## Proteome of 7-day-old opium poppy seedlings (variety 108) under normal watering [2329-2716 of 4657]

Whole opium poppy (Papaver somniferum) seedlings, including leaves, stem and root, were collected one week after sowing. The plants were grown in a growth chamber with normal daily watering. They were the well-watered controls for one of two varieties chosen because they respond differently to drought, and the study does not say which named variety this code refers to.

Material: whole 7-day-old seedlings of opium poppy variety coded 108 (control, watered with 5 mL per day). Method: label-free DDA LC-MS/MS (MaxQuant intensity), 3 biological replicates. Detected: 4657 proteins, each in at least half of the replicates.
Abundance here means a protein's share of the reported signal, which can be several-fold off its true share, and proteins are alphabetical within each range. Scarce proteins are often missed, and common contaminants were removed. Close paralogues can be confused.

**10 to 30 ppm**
  C5167_000081 Uncharacterized protein [A0A4Y7KST5]
  C5167_000496 RRM domain-containing protein [A0A4Y7KVI0]
  C5167_000612 AB hydrolase-1 domain-containing protein [A0A4Y7KSX4]
  C5167_000727 THO1-MOS11 C-terminal domain-containing protein [A0A4Y7KW12]
  C5167_000729 GST N-terminal domain-containing protein [A0A4Y7KXD8]
  C5167_000801 Glucan endo-1,3-beta-D-glucosidase [A0A4Y7KUF6]
  C5167_000989 Kinesin-like protein [A0A4Y7KY32]
  C5167_001058 Uncharacterized protein [A0A4Y7KX39]
  C5167_001315 Serine/threonine protein phosphatase 2A regulatory subunit [A0A4Y7KYB2]
  C5167_001407 Cyclin-dependent kinases regulatory subunit [A0A4Y7KYF7]
  C5167_001469 ABC transporter domain-containing protein [A0A4Y7KY40]
  C5167_001597 TBCC domain-containing protein 1 [A0A4Y7KZB5]
  C5167_001628 Clustered mitochondria protein homolog [A0A4Y7KYE0]
  C5167_001838 RRM domain-containing protein [A0A4Y7L0D1]
  C5167_001894 Ribosomal_S7 domain-containing protein [A0A4Y7KWK9]
  C5167_001895 Homogentisate phytyltransferase [A0A4Y7KWL9]
  C5167_001965 TOG domain-containing protein [A0A4Y7KWP7]
  C5167_002028 TPX2 domain-containing protein [A0A4Y7KYL6]
  C5167_002044 TPR_REGION domain-containing protein [A0A4Y7KVE6]
  C5167_002046 Uncharacterized protein [A0A4Y7KVL0]
  C5167_002136 Root phototropism protein 2 [A0A4Y7KYG1]
  C5167_002199 Bis(5-adenosyl)-triphosphatase [A0A4Y7L0X7]
  C5167_002331 Agglutinin domain-containing protein [A0A4Y7KSN4]
  C5167_002335 Agglutinin domain-containing protein [A0A4Y7KTX4]
  C5167_002348 sterol 14alpha-demethylase [A0A4Y7L1P3]
  C5167_002404 Pulmonary surfactant-associated protein B [A0A4Y7KZ74]
  C5167_002433 PKS_ER domain-containing protein [A0A4Y7L144]
  C5167_002439 PH domain-containing protein [A0A4Y7L1F4]
  C5167_002444 SHSP domain-containing protein [A0A4Y7L1K1]
  C5167_002474 Glycosyltransferase subfamily 4-like N-terminal domain-containing protein [A0A4Y7L1S1]
  C5167_002585 Secoisolariciresinol dehydrogenase [A0A4Y7L270]
  C5167_002597 CN hydrolase domain-containing protein [A0A4Y7L1T4]
  C5167_002749 DUF1279 domain-containing protein [A0A4Y7LFX3]
  C5167_003326 Uncharacterized protein [A0A4Y7L395]
  C5167_003350 L-ascorbate oxidase [A0A4Y7L3C5]
  C5167_003392 PCI domain-containing protein [A0A4Y7LE90]
  C5167_003406 Dirigent protein [A0A4Y7L4U1]
  C5167_003519 Clathrin light chain [A0A4Y7L165]
  C5167_004510 J domain-containing protein [A0A4Y7JB84]
  C5167_004546 WEB family protein [A0A4Y7JC79]
  C5167_004562 Glycosyltransferase [A0A4Y7J805]
  C5167_004570 Short-chain dehydrogenase TIC 32, chloroplastic [A0A4Y7JBU7]
  C5167_004782 Cytochrome b5 heme-binding domain-containing protein [A0A4Y7JC52]
  C5167_004832 LTI65/LTI78 N-terminal domain-containing protein [A0A4Y7JBT9]
  C5167_004916 Hexosyltransferase [A0A4Y7JC26]
  C5167_004932 MINDY_DUB domain-containing protein [A0A4Y7JCJ9]
  C5167_005012 Peptidyl-prolyl cis-trans isomerase [A0A4Y7J987]
  C5167_005320 Bet_v_1 domain-containing protein [A0A4Y7JE42]
  C5167_005510 EF-hand domain-containing protein [A0A4Y7JEY2]
  C5167_005529 Methyltranfer_dom domain-containing protein [A0A4Y7JEP1]
  C5167_005542 40S ribosomal protein S19 [A0A4Y7JF26]
  C5167_005732 Aa_trans domain-containing protein [A0A4Y7JC86]
  C5167_005809 X8 domain-containing protein [A0A4Y7JFH7]
  C5167_006093 High-affinity nitrate transporter [A0A4Y7JFT4]
  C5167_006192 Anamorsin homolog [A0A4Y7JGK9]
  C5167_006211 Nop domain-containing protein [A0A4Y7JG56]
  C5167_006798 Protein COFACTOR ASSEMBLY OF COMPLEX C SUBUNIT B CCB1, chloroplastic [A0A4Y7JEH6]
  C5167_007009 Polysacc_synt_4 domain-containing protein [A0A4Y7JJ70]
  C5167_007194 Protein SPIRAL1-like 1 [A0A4Y7JH71]
  C5167_008331 Uncharacterized protein [A0A4Y7JXC9]
  C5167_008338 SAP domain-containing protein [A0A4Y7JY57]
  C5167_008410 Ubiquinol oxidase [A0A4Y7JUH2]
  C5167_008413 Glycosyltransferase 2-like domain-containing protein [A0A4Y7JUG7]
  C5167_008805 1,3-beta-glucan synthase [A0A4Y7JZJ2]
  C5167_008818 1,3-beta-glucan synthase [A0A4Y7JYJ1]
  C5167_008879 Rhodanese domain-containing protein [A0A4Y7JZS0]
  C5167_008966 Acyl-coenzyme A oxidase [A0A4Y7JW00]
  C5167_008977 L51_S25_CI-B8 domain-containing protein [A0A4Y7JXI4]
  C5167_009031 Phytocyanin domain-containing protein [A0A4Y7JW96]
  C5167_009048 Probable bifunctional methylthioribulose-1-phosphate dehydratase/enolase-phosphatase E1 [A0A4Y7JZZ5]
  C5167_009457 Fe2OG dioxygenase domain-containing protein [A0A4Y7K0D5]
  C5167_009470 Mitochondrial pyruvate carrier [A0A4Y7K0D6]
  C5167_009476 Peptidylprolyl isomerase [A0A4Y7JYX5]
  C5167_009601 Calcineurin B-like protein [A0A4Y7IF29]
  C5167_009626 Matrin-type domain-containing protein [A0A4Y7JZ35]
  C5167_009634 SufE domain-containing protein [A0A4Y7K0U7]
  C5167_010196 V-type proton ATPase subunit a [A0A4Y7K2D4]
  C5167_010226 SH3 domain-containing protein [A0A4Y7K0R7]
  C5167_010228 Squalene synthase [A0A4Y7K3I4]
  C5167_010358 Uncharacterized protein [A0A4Y7K156]
  C5167_010368 PLCXc domain-containing protein [A0A4Y7K446]
  C5167_010391 HATPase_c domain-containing protein [A0A4Y7K2Y5]
  C5167_010428 Vacuolar protein sorting-associated protein 35 [A0A4Y7K303]
  C5167_010447 PKS_ER domain-containing protein [A0A4Y7K351]
  C5167_010509 Rhodanese domain-containing protein [A0A4Y7K3I3]
  C5167_010690 SWIB domain-containing protein [A0A4Y7K4W0]
  C5167_010775 UBC core domain-containing protein [A0A4Y7K416]
  C5167_010782 Geranylgeranyl diphosphate synthase [A0A4Y7K4A3]
  C5167_010783 DNA-directed RNA polymerase [A0A4Y7K561]
  C5167_011018 Nicotinate phosphoribosyltransferase [A0A4Y7K4P6]
  C5167_011066 Ubiquitin-like domain-containing protein [A0A4Y7K4V5]
  C5167_011085 Pectinesterase [A0A4Y7K648]
  C5167_011190 MPN domain-containing protein [A0A4Y7K3V1]
  C5167_011352 Uncharacterized protein [A0A4Y7K5P1]
  C5167_011369 mRNA cap-binding protein [A0A4Y7K420]
  C5167_011389 Malectin domain-containing protein [A0A4Y7K4E1]
  C5167_011527 alpha-glucosidase [A0A4Y7K771]
  C5167_011663 S-(hydroxymethyl)glutathione dehydrogenase [A0A4Y7K4X5]
  C5167_011665 Vps53_N domain-containing protein [A0A4Y7K3P1]
  C5167_011934 DUF538 domain-containing protein [A0A4Y7IZ50]
  C5167_011941 Bulb-type lectin domain-containing protein [A0A4Y7IY27]
  C5167_012065 Uncharacterized protein [A0A4Y7IZT0]
  C5167_012079 Glutathione peroxidase [A0A4Y7IWG6]
  C5167_012193 MPN domain-containing protein [A0A4Y7IYS0]
  C5167_012295 Uncharacterized protein [A0A4Y7J194]
  C5167_012405 Prefoldin subunit 5 [A0A4Y7J1C3]
  C5167_012418 Peptidase A1 domain-containing protein [A0A4Y7J0U2]
  C5167_012591 Cellulose synthase [A0A4Y7J1R7]
  C5167_012622 RNA helicase [A0A4Y7J010]
  C5167_012623 BSD2 cysteine rich domain-containing protein [A0A4Y7IYU7]
  C5167_012872 Lipase_GDSL domain-containing protein [A0A4Y7J2R6]
  C5167_012883 Uncharacterized protein [A0A4Y7J1U6]
  C5167_012985 Glutathione reductase [A0A4Y7J241]
  C5167_013040 alanine--glyoxylate transaminase [A0A4Y7J166]
  C5167_013066 CHZ domain-containing protein [A0A4Y7J072]
  C5167_013431 YTH domain-containing protein [A0A4Y7J3E5]
  C5167_013449 Uncharacterized protein [A0A4Y7J3G9]
  C5167_013466 MICOS complex subunit MIC10 [A0A4Y7J4M7]
  C5167_013597 Cellulose synthase [A0A4Y7J511]
  C5167_013683 Glucose-6-phosphate isomerase [A0A4Y7J109]
  C5167_013722 Methionine aminopeptidase [A0A4Y7J156]
  C5167_013882 Protein kinase domain-containing protein [A0A4Y7J4N7]
  C5167_014032 EF-hand domain-containing protein [A0A4Y7J5G8]
  C5167_014050 Apyrase [A0A4Y7J438]
  C5167_014065 Allene oxide synthase [A0A4Y7J6C3]
  C5167_014147 OBG-type G domain-containing protein [A0A4Y7J5E6]
  C5167_014295 Xaa-Pro aminopeptidase P [A0A4Y7J4R8]
  C5167_014302 BTB domain-containing protein [A0A4Y7J719]
  C5167_014456 Leucyl-tRNA synthetase [A0A4Y7J6N3]
  C5167_014536 Ribosome-binding factor A [A0A4Y7J6W6]
  C5167_014641 RRM domain-containing protein [A0A4Y7J6W7]
  C5167_014832 RNA helicase [A0A4Y7J8N5]
  C5167_014957 Protein-serine/threonine kinase [A0A4Y7J8R8]
  C5167_014994 Protein kinase domain-containing protein [A0A4Y7J4R9]
  C5167_015015 Eukaryotic translation initiation factor 3 subunit A [A0A4Y7J975]
  C5167_015067 Peptidyl-prolyl cis-trans isomerase [A0A4Y7J4Z8]
  C5167_015396 Matrin-type domain-containing protein [A0A4Y7JA99]
  C5167_015417 Cyanobacterial aminoacyl-tRNA synthetase CAAD domain-containing protein [A0A4Y7JAB7]
  C5167_015425 Protein PLASTID TRANSCRIPTIONALLY ACTIVE 7 [A0A4Y7J611]
  C5167_015558 Prefoldin subunit 1 [A0A4Y7JAP3]
  C5167_015590 Uncharacterized protein [A0A4Y7JAC3]
  C5167_015631 Signal recognition particle subunit SRP72 [A0A4Y7J6L2]
  C5167_015652 Formate dehydrogenase, mitochondrial [A0A4Y7J7K6]
  C5167_015684 K Homology domain-containing protein [A0A4Y7JB27]
  C5167_015728 H(+)-exporting diphosphatase [A0A4Y7J7V2]
  C5167_016960 Fe2OG dioxygenase domain-containing protein [A0A4Y7IL71]
  C5167_017043 MFS domain-containing protein [A0A4Y7IKH2]
  C5167_017069 AAA domain-containing protein [A0A4Y7IID6]
  C5167_017093 Protein LOW PSII ACCUMULATION 1, chloroplastic [A0A4Y7ILR5]
  C5167_017119 DUF7906 domain-containing protein [A0A4Y7III4]
  C5167_017239 Peptidase A1 domain-containing protein [A0A4Y7IMX2]
  C5167_017286 Longin domain-containing protein [A0A4Y7IMB0]
  C5167_017339 AAI domain-containing protein [A0A4Y7IMF8]
  C5167_017409 3-ketoacyl-CoA synthase [A0A4Y7IJC7]
  C5167_017480 NADH dehydrogenase [ubiquinone] 1 beta subcomplex subunit 3-B [A0A4Y7IMX0]
  C5167_017606 RCK N-terminal domain-containing protein [A0A4Y7INA1]
  C5167_017672 Exocyst complex component Sec6 [A0A4Y7IM92]
  C5167_017686 C2 domain-containing protein [A0A4Y7INF5]
  C5167_017921 Nucleolar protein 10 [A0A4Y7IPV1]
  C5167_018194 Lipoxygenase [A0A4Y7ILK1]
  C5167_018198 Hydrolase_4 domain-containing protein [A0A4Y7IPN3]
  C5167_018282 M20_dimer domain-containing protein [A0A4Y7IQV1]
  C5167_018396 Saposin B-type domain-containing protein [A0A4Y7IQ90]
  C5167_018705 ER membrane protein complex subunit 1 [A0A4Y7IS05]
  C5167_018931 AAA domain-containing protein [A0A4Y7ISU1]
  C5167_019054 Protein disulfide-isomerase [A0A4Y7IR67]
  C5167_019074 Small ubiquitin-related modifier [A0A4Y7IPP2]
  C5167_019196 F-box domain-containing protein [A0A4Y7IPH1]
  C5167_019298 PKS_ER domain-containing protein [A0A4Y7ITQ9]
  C5167_019318 Single-stranded DNA binding protein Ssb-like OB fold domain-containing protein [A0A4Y7IT67]
  C5167_019395 ANK_REP_REGION domain-containing protein [A0A4Y7IT43]
  C5167_019417 Tudor domain-containing protein [A0A4Y7IU89]
  C5167_019488 Proteasome activator complex subunit 4 C-terminal domain-containing protein [A0A4Y7ITK7]
  C5167_019655 Uncharacterized protein [A0A4Y7IU52]
  C5167_020521 AAA domain-containing protein [A0A4Y7ITT7]
  C5167_020722 TRUD domain-containing protein [A0A4Y7IWX3]
  C5167_020780 Beta-mannosidase [A0A4Y7IXZ4]
  C5167_020880 Acyl carrier protein [A0A4Y7IUA1]
  C5167_020945 Uncharacterized protein [A0A4Y7IYF3]
  C5167_020968 NADH dehydrogenase [ubiquinone] iron-sulfur protein 5 [A0A4Y7IXS3]
  C5167_021165 WD_REPEATS_REGION domain-containing protein [A0A4Y7IX77]
  C5167_021356 Protein kinase domain-containing protein [A0A4Y7IZU1]
  C5167_021377 Phosphoenolpyruvate carboxykinase (ATP) [A0A4Y7IVQ9]
  C5167_021712 Uncharacterized protein [A0A4Y7JJ39]
  C5167_021757 glycerol-1-phosphatase [A0A4Y7JGW1]
  C5167_021807 Aldo_ket_red domain-containing protein [A0A4Y7JK54]
  C5167_021933 Acetylglucosamine phosphomutase [A0A4Y7JGE3]
  C5167_022186 Calnexin [A0A4Y7JIN4]
  C5167_022193 Pectate_lyase_3 domain-containing protein [A0A4Y7JH49]
  C5167_022262 Secoisolariciresinol dehydrogenase [A0A4Y7JIC7]
  C5167_022407 Uridine kinase [A0A4Y7JKV9]
  C5167_022414 DNA-directed RNA polymerase subunit beta [A0A4Y7JLU9]
  C5167_022446 Malate synthase [A0A4Y7JKZ8]
  C5167_022488 Plasma membrane ATPase [A0A4Y7JL67]
  C5167_022545 AB hydrolase-1 domain-containing protein [A0A4Y7JIA5]
  C5167_022558 Nuclear matrix constituent protein 1-like protein [A0A4Y7JM30]
  C5167_022899 UV-B-induced protein At3g17800, chloroplastic [A0A4Y7JMA5]
  C5167_022930 Allene-oxide cyclase [A0A4Y7JND3]
  C5167_023002 RRM domain-containing protein [A0A4Y7JNC1]
  C5167_023026 Methyltransf_11 domain-containing protein [A0A4Y7JN99]
  C5167_023246 EF-hand domain-containing protein [A0A4Y7JNV2]
  C5167_023274 1,3-beta-glucan synthase [A0A4Y7JK73]
  C5167_023382 Iron-sulfur cluster assembly protein [A0A4Y7JNK5]
  C5167_023404 DUF1421 domain-containing protein [A0A4Y7JNX5]
  C5167_023574 Glycosyltransferase [A0A4Y7JP71]
  C5167_023588 Peptidase_M3 domain-containing protein [A0A4Y7JL63]
  C5167_023775 Phytocyanin domain-containing protein [A0A4Y7JQR9]
  C5167_024105 SWIB domain-containing protein [A0A4Y7JR85]
  C5167_024171 K Homology domain-containing protein [A0A4Y7JPD2]
  C5167_024312 RCC1-like domain-containing protein [A0A4Y7JPS9]
  C5167_024344 Actin-related protein 7 [A0A4Y7JS66]
  C5167_024573 Thioredoxin domain-containing protein [A0A4Y7JT00]
  C5167_024596 Peptidase M16 N-terminal domain-containing protein [A0A4Y7JSX2]
  C5167_024676 RRM domain-containing protein [A0A4Y7JP99]
  C5167_024694 ABC1 domain-containing protein [A0A4Y7JPB8]
  C5167_024724 N-acetyltransferase domain-containing protein [A0A4Y7JPA2]
  C5167_024819 Rad21_Rec8_N domain-containing protein [A0A4Y7JSY6]
  C5167_024838 Germin-like protein [A0A4Y7JT05]
  C5167_024933 Alpha-soluble NSF attachment protein [A0A4Y7JPZ3]
  C5167_025640 Clu domain-containing protein [A0A4Y7JVU0]
  C5167_025933 LRRNT_2 domain-containing protein [A0A4Y7JSU3]
  C5167_025962 Glutamine amidotransferase type-1 domain-containing protein [A0A4Y7JWU1]
  C5167_031325 DUF1985 domain-containing protein [A0A4Y7K6V6]
  C5167_031339 Antimicrobial peptide 1 [A0A4Y7K5H9]
  C5167_031374 Charged multivesicular body protein 2a [A0A4Y7K436]
  C5167_031467 Glycylpeptide N-tetradecanoyltransferase [A0A4Y7K7M5]
  C5167_031492 K Homology domain-containing protein [A0A4Y7K7F3]
  C5167_031782 Protein TIC 22-like, chloroplastic [A0A4Y7K5F8]
  C5167_031900 Uncharacterized protein [A0A4Y7K769]
  C5167_031960 dihydroxy-acid dehydratase [A0A4Y7K644]
  C5167_032222 Palmitoyl-protein thioesterase 1 [A0A4Y7KB23]
  C5167_032320 Glycine--tRNA ligase [A0A4Y7KAI6]
  C5167_032424 AAI domain-containing protein [A0A4Y7K6E5]
  C5167_032429 MHD domain-containing protein [A0A4Y7KAI1]
  C5167_032431 M20_dimer domain-containing protein [A0A4Y7KAV7]
  C5167_032542 Transmembrane protein 120 homolog [A0A4Y7KBW6]
  C5167_032668 MFS domain-containing protein [A0A4Y7KBZ2]
  C5167_032831 Nucleoporin Nup133/Nup155-like N-terminal domain-containing protein [A0A4Y7KBI2]
  C5167_033013 NADH-u_ox-rdase domain-containing protein [A0A4Y7KC24]
  C5167_033034 Tubulin alpha chain [A0A4Y7KAI5]
  C5167_033091 C3HC-type domain-containing protein [A0A4Y7K9C7]
  C5167_033391 Thioesterase domain-containing protein [A0A4Y7KA85]
  C5167_033438 Cell division cycle 5-like protein [A0A4Y7K946]
  C5167_033593 Uncharacterized protein [A0A4Y7KEI8]
  C5167_033723 50S ribosomal protein L9, chloroplastic [A0A4Y7KF66]
  C5167_033773 Carboxypeptidase [A0A4Y7KEM5]
  C5167_033999 ATP-dependent RNA helicase [A0A4Y7KFA0]
  C5167_034014 AAA+ ATPase domain-containing protein [A0A4Y7KFX5]
  C5167_034210 CS domain-containing protein [A0A4Y7KDY4]
  C5167_034458 Trafficking protein particle complex subunit 6B [A0A4Y7KHA5]
  C5167_034490 NAD(P)-bd_dom domain-containing protein [A0A4Y7KES7]
  C5167_034808 Uncharacterized protein [A0A4Y7KFK3]
  C5167_034852 Protein kinase domain-containing protein [A0A4Y7KT59]
  C5167_034879 Uncharacterized protein [A0A4Y7KFT0]
  C5167_034906 E2 ubiquitin-conjugating enzyme [A0A4Y7KH89]
  C5167_034934 Thioredoxin-dependent peroxiredoxin [A0A4Y7KEA6]
  C5167_035125 RPN13_C domain-containing protein [A0A4Y7KIG1]
  C5167_035143 BIG2 domain-containing protein [A0A4Y7KJ44]
  C5167_035374 Cell division topological specificity factor MinE [A0A4Y7KJH3]
  C5167_035457 Leucine-rich repeat-containing N-terminal plant-type domain-containing protein [A0A4Y7KFQ4]
  C5167_036310 Peptide N-acetyl-beta-D-glucosaminyl asparaginase amidase A N-terminal domain-containing protein [A0A4Y7I6T1]
  C5167_036667 EXPERA domain-containing protein [A0A4Y7I4B1]
  C5167_036687 t-SNARE coiled-coil homology domain-containing protein [A0A4Y7I8K7]
  C5167_037001 Protein FATTY ACID EXPORT 1, chloroplastic [A0A4Y7I8U5]
  C5167_037378 RRM domain-containing protein [A0A4Y7I6J5]
  C5167_037655 DNA helicase [A0A4Y7IBC6]
  C5167_037910 Uncharacterized protein [A0A4Y7IBD1]
  C5167_037957 Methyltransferase [A0A4Y7I7T0]
  C5167_037977 DUF295 domain-containing protein [A0A4Y7IBZ3]
  C5167_037992 Coiled-coil domain-containing protein [A0A4Y7I7Y2]
  C5167_038092 S-methyl-5-thioribose kinase [A0A4Y7IBG0]
  C5167_038274 Sec3-PIP2_bind domain-containing protein [A0A4Y7ICU2]
  C5167_038309 DNA topoisomerase (ATP-hydrolyzing) [A0A4Y7I8U3]
  C5167_038375 mitochondrial processing peptidase [A0A4Y7ICA5]
  C5167_038378 Conserved oligomeric Golgi complex subunit 5 [A0A4Y7I917]
  C5167_038396 PDZ domain-containing protein [A0A4Y7IBN7]
  C5167_038608 Thioredoxin domain-containing protein [A0A4Y7I9P1]
  C5167_038667 Flavin-containing monooxygenase [A0A4Y7I9V0]
  C5167_038726 S1 motif domain-containing protein [A0A4Y7IA04]
  C5167_039155 PB1 domain-containing protein [A0A4Y7IET4]
  C5167_039308 Lactoylglutathione lyase [A0A4Y7IG00]
  C5167_039318 WD_REPEATS_REGION domain-containing protein [A0A4Y7IBS8]
  C5167_039448 Thioredoxin domain-containing protein [A0A4Y7ICC4]
  C5167_039559 J domain-containing protein [A0A4Y7IFY3]
  C5167_039573 Nuclear cap-binding protein subunit 2 [A0A4Y7IFY8]
  C5167_039771 Coatomer subunit epsilon [A0A4Y7IGH9]
  C5167_039824 glutathione transferase [A0A4Y7ID83]
  C5167_040114 AAA domain-containing protein [A0A4Y7IHH9]
  C5167_040122 Cystatin domain-containing protein [A0A4Y7IHL6]
  C5167_040251 DUF538 domain-containing protein [A0A4Y7IIN8]
  C5167_040341 PPO1_KFDV domain-containing protein [A0A4Y7IIY8]
  C5167_040354 C3H1-type domain-containing protein [A0A4Y7II70]
  C5167_040548 Bet_v_1 domain-containing protein [A0A4Y7IJI4]
  C5167_040575 Signal recognition particle 14 kDa protein [A0A4Y7IFH4]
  C5167_040579 chitinase [A0A4Y7IJK3]
  C5167_040986 Uncharacterized protein [A0A4Y7IKP2]
  C5167_041025 Ribose-phosphate diphosphokinase [A0A4Y7IGR1]
  C5167_041196 Secoisolariciresinol dehydrogenase [A0A4Y7ILB8]
  C5167_041213 Inositol-1-monophosphatase [A0A4Y7IKL6]
  C5167_041246 Uncharacterized protein [A0A4Y7IHB6]
  C5167_042472 Uncharacterized protein [A0A4Y7L2X7]
  C5167_042485 Glutamyl-tRNA synthetase [A0A4Y7L6K8]
  C5167_043048 Phytocyanin domain-containing protein [A0A4Y7L8G7]
  C5167_043103 MSP domain-containing protein [A0A4Y7L7V6]
  C5167_043346 Acid phosphatase [A0A4Y7L748]
  C5167_043445 ACB domain-containing protein [A0A4Y7L5P9]
  C5167_043627 Beta-adaptin-like protein [A0A4Y7LA43]
  C5167_043790 DUF862 domain-containing protein [A0A4Y7LAL2]
  C5167_043845 1-deoxy-D-xylulose-5-phosphate synthase [A0A4Y7L9H1]
  C5167_043890 Uncharacterized protein [A0A4Y7L719]
  C5167_043951 DJ-1/PfpI domain-containing protein [A0A4Y7LA46]
  C5167_043985 Poly A polymerase head domain-containing protein [A0A4Y7L7B0]
  C5167_044158 Superoxide dismutase [A0A4Y7LA70]
  C5167_044215 AAI domain-containing protein [A0A4Y7L8X1]
  C5167_044456 Coatomer subunit zeta [A0A4Y7LC79]
  C5167_044457 PMR5N domain-containing protein [A0A4Y7LCH9]
  C5167_044500 Translation machinery-associated protein 22 [A0A4Y7L8S8]
  C5167_044564 Uncharacterized protein [A0A4Y7LBU6]
  C5167_044662 RNA helicase [A0A4Y7LA13]
  C5167_044916 Uncharacterized protein [A0A4Y7LC82]
  C5167_045017 Lipase_GDSL domain-containing protein [A0A4Y7LAF8]
  C5167_045055 Endoglucanase [A0A4Y7LDB2]
  C5167_045104 Bulb-type lectin domain-containing protein [A0A4Y7LBD2]
  C5167_045211 Uncharacterized protein [A0A4Y7LAB9]
  C5167_045232 Iron-sulfur cluster biosynthesis family protein [A0A4Y7LCM3]
  C5167_045343 Nardilysin-like [A0A4Y7LEB4]
  C5167_045643 mRNA cap-binding protein [A0A4Y7LCZ0]
  C5167_045671 YTH domain-containing protein [A0A4Y7LEB9]
  C5167_045682 Uncharacterized protein [A0A4Y7LFE9]
  C5167_045693 4-coumarate--CoA ligase [A0A4Y7LFF9]
  C5167_045713 Dehydrin [A0A4Y7LCI1]
  C5167_045871 J domain-containing protein [A0A4Y7LCY7]
  C5167_045878 1-acylglycerol-3-phosphate O-acyltransferase [A0A4Y7LFM3]
  C5167_045884 RRM domain-containing protein [A0A4Y7LCZ8]
  C5167_045954 PAP_fibrillin domain-containing protein [A0A4Y7LDW9]
  C5167_046007 Oxidored_q6 domain-containing protein [A0A4Y7IBL5]
  C5167_046220 type I protein arginine methyltransferase [A0A4Y7LH07]
  C5167_046304 GHMP_kinases_N domain-containing protein [A0A4Y7LG55]
  C5167_046392 Uncharacterized protein [A0A4Y7LEE4]
  C5167_046421 Protein disulfide-isomerase [A0A4Y7LFB8]
  C5167_046637 GST N-terminal domain-containing protein [A0A4Y7LH21]
  C5167_046659 Uncharacterized protein [A0A4Y7LEF2]
  C5167_046713 Glucan endo-1,3-beta-D-glucosidase [A0A4Y7LG61]
  C5167_046745 Pre-mRNA-splicing factor SYF1 [A0A4Y7LHG3]
  C5167_046752 Methionine--tRNA ligase [A0A4Y7LEP4]
  C5167_046769 ABC transporter domain-containing protein [A0A4Y7LER2]
  C5167_046831 Diphosphomevalonate decarboxylase [A0A4Y7LIV5]
  C5167_046846 Ferredoxin [A0A4Y7LH76]
  C5167_046962 Serine/threonine-protein phosphatase [A0A4Y7LG27]
  C5167_047081 LIM zinc-binding domain-containing protein [A0A4Y7LJ76]
  C5167_047100 Adenylosuccinate lyase [A0A4Y7LHW7]
  C5167_047184 Methionyl-tRNA formyltransferase, mitochondrial [A0A4Y7LHE1]
  C5167_047218 RRM domain-containing protein [A0A4Y7LII4]
  C5167_047447 Vacuolar protein sorting-associated protein 26 [A0A4Y7LIY8]
  C5167_047466 RRM domain-containing protein [A0A4Y7LGQ3]
  C5167_047484 DNA (cytosine-5-)-methyltransferase [A0A4Y7LKP2]
  C5167_047485 RRM domain-containing protein [A0A4Y7LGS0]
  C5167_047514 Cytochrome P450 [A0A4Y7LJE2]
  C5167_047517 AT1 [A0A4Y7LKF4]
  C5167_047674 Glycosyltransferase [A0A4Y7LIW1]
  C5167_047825 Glycosyltransferase [A0A4Y7LLG5]
  C5167_048165 Glucan endo-1,3-beta-D-glucosidase [A0A4Y7KIJ5]
  C5167_048329 RRM domain-containing protein [A0A4Y7KLM2]
  C5167_048510 Glutathione transferase [A0A4Y7KLQ7]
  C5167_048721 Glutathione transferase [A0A4Y7KLH8]
  C5167_049200 Exo84_C domain-containing protein [A0A4Y7KNG9]
  C5167_049254 DUF2470 domain-containing protein [A0A4Y7KKA9]
  C5167_049422 DUF1995 domain-containing protein [A0A4Y7KP57]
  C5167_049445 Transmembrane 9 superfamily member [A0A4Y7KKU7]
  C5167_049485 60S ribosomal protein L13 [A0A4Y7KMC8]
  C5167_049516 Myb-like domain-containing protein [A0A4Y7KMG7]
  C5167_049785 EF-hand domain-containing protein [A0A4Y7KLS8]
  C5167_049826 Methyltransferase [A0A4Y7KR25]
  C5167_049878 Uncharacterized protein [A0A4Y7KNF6]
  C5167_050117 Protein TPLATE [A0A4Y7KR54]
  C5167_050245 Protein FLX-like 2 [A0A4Y7KPI1]
  C5167_050356 Endoplasmic reticulum transmembrane protein [A0A4Y7KNF2]
  C5167_050403 NADH dehydrogenase [ubiquinone] 1 beta subcomplex subunit 7 [A0A4Y7KPZ3]
  C5167_050556 Phytocyanin domain-containing protein [A0A4Y7KSJ2]
  C5167_050690 Methionine aminopeptidase 2 [A0A4Y7KTB8]
  C5167_050709 Arf-GAP domain-containing protein [A0A4Y7KTM1]
  C5167_050726 3-hydroxyisobutyryl-CoA hydrolase [A0A4Y7KPF7]
  C5167_051094 Peptidase_S9 domain-containing protein [A0A4Y7KRZ1]
  CYN Cyanate hydratase [A0A4Y7IN26]
  LSM3 U6 snRNA-associated Sm-like protein LSm3 [A0A4Y7IDS8]
  MCM7 DNA replication licensing factor MCM7 [A0A4Y7J517]
  nsLTP Non-specific lipid-transfer protein [V9MME9]
  SAT Salutaridinol 7-O-acetyltransferase [B6E2Y6]